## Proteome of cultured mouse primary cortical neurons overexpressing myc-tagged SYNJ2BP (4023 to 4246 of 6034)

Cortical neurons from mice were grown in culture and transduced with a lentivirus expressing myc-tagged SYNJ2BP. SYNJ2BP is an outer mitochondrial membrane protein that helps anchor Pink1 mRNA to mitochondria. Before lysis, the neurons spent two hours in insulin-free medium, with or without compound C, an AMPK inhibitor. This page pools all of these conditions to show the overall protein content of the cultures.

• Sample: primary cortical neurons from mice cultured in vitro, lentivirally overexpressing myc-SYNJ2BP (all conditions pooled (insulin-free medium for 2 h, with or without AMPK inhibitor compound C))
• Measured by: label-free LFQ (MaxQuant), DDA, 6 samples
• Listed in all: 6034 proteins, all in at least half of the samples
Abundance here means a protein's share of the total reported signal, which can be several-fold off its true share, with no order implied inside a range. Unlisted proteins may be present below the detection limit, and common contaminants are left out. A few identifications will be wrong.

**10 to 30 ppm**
gene	protein_name
Aamp	Angio-associated migratory cell protein
Acss2	Acetyl-coenzyme A synthetase, cytoplasmic
Adam10	Disintegrin and metalloproteinase domain-containing protein 10
Adam23	Disintegrin and metalloproteinase domain-containing protein 23
Adarb1	Double-stranded RNA-specific editase 1
Adgrb1	Adhesion G protein-coupled receptor B1
Adprs	ADP-ribosylhydrolase ARH3
Ahcyl2	Putative adenosylhomocysteinase 3
Alpl	Alkaline phosphatase, tissue-nonspecific isozyme
Ankrd50	Ankyrin repeat domain 50
Arf2	ADP-ribosylation factor 2
Armh3	Armadillo-like helical domain-containing protein 3
Atf2	Cyclic AMP-dependent transcription factor ATF-2
Aup1	Lipid droplet-regulating VLDL assembly factor AUP1
Avl9	Late secretory pathway protein AVL9 homolog
Bet1l	BET1-like protein
Blvra	Biliverdin reductase A
Bpgm	Bisphosphoglycerate mutase
Bptf	Bromodomain PHD finger transcription factor
Brinp1	BMP/retinoic acid-inducible neural-specific protein 1
Bysl	Bystin
C2cd5	C2 domain-containing protein 5
Cacnb3	Voltage-dependent L-type calcium channel subunit beta-3
Calcoco1	Calcium-binding and coiled-coil domain-containing protein 1
Cars2	Probable cysteine--tRNA ligase, mitochondrial
Cav1	Caveolin-1
Ccdc134	Coiled-coil domain-containing protein 134
Ccdc90b	Coiled-coil domain-containing protein 90B, mitochondrial
Ccdc93	Coiled-coil domain-containing protein 93
Cd2bp2	CD2 antigen cytoplasmic tail-binding protein 2
Cetn2	Centrin-2
Chchd1	Small ribosomal subunit protein mS37
Chmp2b	Charged multivesicular body protein 2b
Clptm1l	Lipid scramblase CLPTM1L
Cnp	2',3'-cyclic-nucleotide 3'-phosphodiesterase
Cntnap2	Contactin-associated protein-like 2
Cog3	Conserved oligomeric Golgi complex subunit 3
Commd5	COMM domain-containing protein 5
Coq8b	Atypical kinase COQ8B, mitochondrial
Cpeb2	Cytoplasmic polyadenylation element-binding protein 2
Csnk1g2	Casein kinase I isoform gamma-2
Cstf2t	Cleavage stimulation factor subunit 2 tau variant
Cstpp1	Centriolar satellite-associated tubulin polyglutamylase complex regulator 1
Dcaf13	DDB1- and CUL4-associated factor 13
Ddx47	Probable ATP-dependent RNA helicase DDX47
Dlgap1	Disks large-associated protein 1
Dpf2	Zinc finger protein ubi-d4
Dtna	Dystrobrevin alpha
Eefsec	Selenocysteine-specific elongation factor
Elovl2	Very long chain fatty acid elongase 2
Exoc6	Exocyst complex component 6
Extl3	Exostosin-like 3
Fdx1	Adrenodoxin, mitochondrial
Fhip2a	FHF complex subunit HOOK interacting protein 2A
Fkbp9	Peptidyl-prolyl cis-trans isomerase FKBP9
Flrt3	Leucine-rich repeat transmembrane protein FLRT3
Fntb	Protein farnesyltransferase subunit beta
Foxk2	Forkhead box protein K2
Frmd5	FERM domain-containing protein 5
Frrs1l	DOMON domain-containing protein FRRS1L
Fryl	FRY like transcription coactivator
Ftsj1	tRNA (cytidine(32)/guanosine(34)-2'-O)-methyltransferase
Gabbr2	Gamma-aminobutyric acid type B receptor subunit 2
Gatb	Glutamyl-tRNA(Gln) amidotransferase subunit B, mitochondrial
Gfm2	Ribosome-releasing factor 2, mitochondrial
Gnl3l	Guanine nucleotide-binding protein-like 3-like protein
Gnpat	Dihydroxyacetone phosphate acyltransferase
Golga1	Golgin subfamily A member 1
Golm1	Golgi membrane protein 1
Gpat4	Glycerol-3-phosphate acyltransferase 4
Gprasp1	G-protein coupled receptor-associated sorting protein 1
Hdac5	Histone deacetylase 5
Hddc2	5'-deoxynucleotidase HDDC2
Hid1	Protein HID1
Hmgn5	High mobility group nucleosome-binding domain-containing protein 5
Hpca	Neuron-specific calcium-binding protein hippocalcin
Ints3	Integrator complex subunit 3
Ints4	Integrator complex subunit 4
Ints5	Integrator complex subunit 5
Iqcb1	IQ calmodulin-binding motif-containing protein 1
Itgb8	Integrin beta-8
Kcnip1/Kcnip4	A-type potassium channel modulatory protein KCNIP1
Kdm5b	Lysine-specific demethylase 5B
Large1	Xylosyl- and glucuronyltransferase LARGE1
Ldb1	LIM domain-binding protein 1
Lhfpl4	LHFPL tetraspan subfamily member 4 protein
Lhpp	Phospholysine phosphohistidine inorganic pyrophosphate phosphatase
Lmbrd2	G-protein coupled receptor-associated protein LMBRD2
Lmtk2	Serine/threonine-protein kinase LMTK2
Lrfn4	Leucine-rich repeat and fibronectin type-III domain-containing protein 4
Lrrc20	Leucine-rich repeat-containing protein 20
Lrrc73	Leucine-rich repeat-containing protein 73
Lsm1	U6 snRNA-associated Sm-like protein LSm1
Maco1	Macoilin
Mafg	Transcription factor MafG
Magt1	Dolichyl-diphosphooligosaccharide--protein glycosyltransferase subunit MAGT1
Mak16	Protein MAK16 homolog
Man2a1	Alpha-mannosidase 2
Man2a2	Alpha-mannosidase 2x
Mapk8ip1	C-Jun-amino-terminal kinase-interacting protein 1
Mark4	MAP/microtubule affinity-regulating kinase 4
Mb21d2	Nucleotidyltransferase MB21D2
Mcm3ap	Germinal-center associated nuclear protein
Mcm6	DNA replication licensing factor MCM6
Mdc1	Mediator of DNA damage checkpoint protein 1
Mdn1	Midasin
Mettl9	Protein-L-histidine N-pros-methyltransferase
Micu2	Calcium uptake protein 2, mitochondrial
Mindy2	Ubiquitin carboxyl-terminal hydrolase MINDY-2
Mios	GATOR2 complex protein MIOS
Mob2	MOB kinase activator 2
Mospd2	Motile sperm domain-containing protein 2
Mphosph8	M-phase phosphoprotein 8
Mrpl33	Large ribosomal subunit protein bL33m
Mrto4	mRNA turnover protein 4 homolog
Msto1	Protein misato homolog 1
Mtcl2	Microtubule cross-linking factor 2
Mtg1	Mitochondrial ribosome-associated GTPase 1
Mtif3	Translation initiation factor IF-3, mitochondrial
Mtss2	Protein MTSS 2
Mycbp	c-Myc-binding protein
Myo16	Unconventional myosin-XVI
Nap1l5	Nucleosome assembly protein 1-like 5
Nav3	Neuron navigator 3
Nek9	Serine/threonine-protein kinase Nek9
Nherf2	Na(+)/H(+) exchange regulatory cofactor NHE-RF2
Nsd3	Histone-lysine N-methyltransferase NSD3
Otud4	OTU domain-containing protein 4
P0C913	Overexpressed in colon carcinoma 1 protein homolog
P33monox	Putative monooxygenase p33MONOX
Parn	Poly(A)-specific ribonuclease PARN
Pdcd4	Programmed cell death protein 4
Pgs1	CDP-diacylglycerol--glycerol-3-phosphate 3-phosphatidyltransferase, mitochondrial
Pip4k2c	Phosphatidylinositol 5-phosphate 4-kinase type-2 gamma
Plat	Tissue-type plasminogen activator
Plod3	Multifunctional procollagen lysine hydroxylase and glycosyltransferase LH3
Polb	DNA polymerase beta
Ppp6r1	Serine/threonine-protein phosphatase 6 regulatory subunit 1
Prex1	Phosphatidylinositol 3,4,5-trisphosphate-dependent Rac exchanger 1 protein
Prkab2	5'-AMP-activated protein kinase subunit beta-2
Prmt8	Protein arginine N-methyltransferase 8
Prpf40b	Pre-mRNA-processing factor 40 homolog B
Psmg2	Proteasome assembly chaperone 2
Q9CYS6	Uncharacterized protein C2orf72 homolog
Qtrt1	Queuine tRNA-ribosyltransferase catalytic subunit 1
Rab3gap2	Rab3 GTPase-activating protein non-catalytic subunit
Rabep2	Rab GTPase-binding effector protein 2
Rabggtb	Geranylgeranyl transferase type-2 subunit beta
Rabl6	Rab-like protein 6
Rap2c	Ras-related protein Rap-2c
Rfc5	Replication factor C subunit 5
Rimoc1	RAB7A-interacting MON1-CCZ1 complex subunit 1
Riox1	Ribosomal oxygenase 1
Rnf114	E3 ubiquitin-protein ligase RNF114
Rp2	Protein XRP2
Rpa3	Replication protein A 14 kDa subunit
Rpap3	RNA polymerase II-associated protein 3
Rrp1	Ribosomal RNA processing protein 1 homolog A
Rtn4ip1	NAD(P)H oxidoreductase RTN4IP1, mitochondrial
Rufy2	RUN and FYVE domain-containing 2
Sap130	Histone deacetylase complex subunit SAP130
Sco1	Protein SCO1 homolog, mitochondrial
Sdhaf2	Succinate dehydrogenase assembly factor 2, mitochondrial
Sec14l1	SEC14-like protein 1
Septin8	Septin-8
Serpini1	Neuroserpin
Sin3b	Paired amphipathic helix protein Sin3b
Slc23a2	Solute carrier family 23 member 2
Slc25a29	Mitochondrial basic amino acids transporter
Slc2a13	Proton myo-inositol cotransporter
Slc35f6	Solute carrier family 35 member F6
Slc7a6	Y+L amino acid transporter 2
Slc8a2	Sodium/calcium exchanger 2
Spats2	Spermatogenesis-associated serine-rich protein 2
Srbd1	S1 RNA-binding domain-containing protein 1
Srpk1	SRSF protein kinase 1
Srsf12	Serine and arginine-rich splicing factor 12
Ssh2	Protein phosphatase Slingshot homolog 2
Stx18	Syntaxin-18
Sun1	SUN domain-containing protein 1
Surf6	Surfeit locus protein 6
Syt4	Synaptotagmin-4
Tagln2	Transgelin-2
Taok2	Serine/threonine-protein kinase TAO2
Tbc1d17	TBC1 domain family member 17
Tbc1d19	TBC1 domain family, member 19
Tbck	TBC domain-containing protein kinase-like protein
Tcaf1	TRPM8 channel-associated factor 1
Tcp11l1	T-complex protein 11-like protein 1
Tdg	G/T mismatch-specific thymine DNA glycosylase
Tex2	Testis-expressed protein 2
Thumpd3	tRNA (guanine(6)-N(2))-methyltransferase THUMP3
Tm9sf1	Transmembrane 9 superfamily member 1
Tmem209	Transmembrane protein 209
Tmem263	Transmembrane protein 263
Tmem68	DGAT1/2-independent enzyme synthesizing storage lipids
Tmem74b	Transmembrane protein 74B
Tpgs1	Tubulin polyglutamylase complex subunit 1
Tram1l1	Translocating chain-associated membrane protein 1-like 1
Trappc11	Trafficking protein particle complex subunit 11
Trip11	Thyroid hormone receptor interactor 11
Txlna	Alpha-taxilin
Ubap2	Ubiquitin-associated protein 2
Ubr1	E3 ubiquitin-protein ligase UBR1
Ufsp2	Ufm1-specific protease 2
Usp46	Ubiquitin carboxyl-terminal hydrolase 46
Utp4	U3 small nucleolar RNA-associated protein 4 homolog
Vars2	Valine--tRNA ligase, mitochondrial
Vipas39	Spermatogenesis-defective protein 39 homolog
Virma	Protein virilizer homolog
Washc5	WASH complex subunit 5
Wasl	Actin nucleation-promoting factor WASL
Wdr81	WD repeat-containing protein 81
Wwp2	NEDD4-like E3 ubiquitin-protein ligase WWP2
Xrn1	5'-3' exoribonuclease 1
Yipf6	Protein YIPF6
Zc3h13	Zinc finger CCCH domain-containing protein 13
Zdbf2	DBF4-type zinc finger-containing protein 2 homolog
Zdhhc3	Palmitoyltransferase ZDHHC3
Zfr2	Zinc finger RNA binding protein 2
Zmynd11	Zinc finger MYND domain-containing protein 11
Znf385a	Zinc finger protein 385A
Znf771	Zinc finger protein 771
Znfx1	NFX1-type zinc finger-containing protein 1